== Protein serine/threonine kinase, putative (5573170), Aedes aegypti ==

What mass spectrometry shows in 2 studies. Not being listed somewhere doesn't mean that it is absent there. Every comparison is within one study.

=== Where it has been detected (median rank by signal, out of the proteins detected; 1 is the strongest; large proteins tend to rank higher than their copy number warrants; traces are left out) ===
larva | rank 140 of 860 (1 study)
adult female | rank 110 of 450 (1 study)
midgut | rank 1300 of 2900 (1 study)